# Heat shock 70 kDa protein 4 (HSPA4) in Canis lupus

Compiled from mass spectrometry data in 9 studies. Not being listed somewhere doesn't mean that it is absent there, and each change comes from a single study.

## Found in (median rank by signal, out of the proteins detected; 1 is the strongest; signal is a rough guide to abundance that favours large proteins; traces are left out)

  MDCK cells (Canis lupus familiaris with Influenza A virus)  #110 of 1300 (1 study)
  SI-6 cells (Canis lupus familiaris with Influenza A virus)  #110 of 1300 (1 study)
  MDCK cells  #180 of 740 (1 study)
  endothelial colony-forming cells  #580 of 7200 (1 study)
  cerebrospinal fluid  #480 of 1000 (1 study)
  mammary tumor  #730 of 2000 (1 study)

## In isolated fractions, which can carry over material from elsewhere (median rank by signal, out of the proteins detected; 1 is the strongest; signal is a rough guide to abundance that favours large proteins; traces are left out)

  bone marrow mesenchymal stem cells, culture medium  #84 of 560 (1 study)
  adipose-derived mesenchymal stem cells, culture medium  #130 of 770 (1 study)
  distal colon, mucus  #530 of 3600 (1 study)
  jejunum, mucus  #550 of 3500 (1 study)
  proximal colon, mucus  #530 of 3200 (1 study)
  duodenum, mucus  #570 of 3300 (1 study)
  ileum, mucus  #580 of 3100 (1 study)
  dog uterine stromal cells, extracellular vesicles  #600 of 2200 (1 study)
  cecum, mucus  #770 of 2700 (1 study)